At3g11400, eukaryotic translation initiation factor 3G1, Arabidopsis thaliana [AT3G11400]

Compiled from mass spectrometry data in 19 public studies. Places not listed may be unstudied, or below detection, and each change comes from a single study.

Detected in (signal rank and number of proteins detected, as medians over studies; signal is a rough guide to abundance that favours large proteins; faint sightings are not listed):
* seedling — rank 840 of 4100 (8 studies, middle half 710 to 1100)
* seed — rank 580 of 1400 (1 study)
* leaf — rank 920 of 3100 (4 studies, 420 to 1400)
* embryo — rank 740 of 1900 (1 study)
* root — rank 1600 of 7100 (2 studies)
* leaf epidermis (Arabidopsis thaliana with Fusarium graminearum) — rank 1400 of 3600 (1 study)
* leaf epidermis — rank 1500 of 3700 (1 study)
* seedling (Arabidopsis thaliana with Actinacidiphila bryophytorum) — rank 1300 of 2400 (1 study)
* seedling (Arabidopsis thaliana with Actinacidiphila cocklensis) — rank 1400 of 2400 (1 study)

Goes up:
* leaves of hydroponically grown Arabidopsis thaliana Col-0 wild-type plants | cold (5 °C, 7 days) in the dark vs 20 °C at standard light, both with dexamethasone | 2.7-fold
* whole seedlings of Arabidopsis thaliana Col-0 grown 3 days in the dark | 72 h white light vs 0 h (etiolated) | 1.5-fold (n=3)
* whole seedlings of Arabidopsis thaliana Col-0 grown 3 days in the dark | 96 h white light vs 0 h (etiolated) | 1.8-fold (n=3)

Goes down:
* Arabidopsis thaliana Col-0 plants | carbon starvation vs control with carbon | 2.3-fold (n=4)
* Arabidopsis thaliana plants | carbon starvation vs control with carbon, in atg5 knockout | 1.8-fold (n=4)
* Arabidopsis thaliana plants | carbon starvation vs control with carbon, in atg7 knockout | 1.7-fold (n=4)
* Arabidopsis thaliana plants | carbon starvation vs control with carbon, in atg8 nine-gene mutant | 1.7-fold (n=4)

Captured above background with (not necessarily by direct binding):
* transgenic Arabidopsis thaliana seedlings expressing TurboID fusions, grown 16 days on 14N or 15N medium | BIN2-YFP-TurboID vs YFP-YFP-TurboID proximity labeling | 3.2-fold (n=2)